# CELE_F26F12.3 IBR domain-containing protein, Caenorhabditis elegans [H2KYE2]

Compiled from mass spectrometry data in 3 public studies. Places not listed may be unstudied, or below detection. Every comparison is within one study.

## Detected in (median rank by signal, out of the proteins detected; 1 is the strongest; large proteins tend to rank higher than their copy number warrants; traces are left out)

- whole animal  #2000 of 4300 (1 study)
- young adult  #3400 of 5400 (1 study)

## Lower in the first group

- insoluble protein aggregates from Caenorhabditis elegans; day 6 vs day 0, wild type: quantified only in wt D0 (n=3)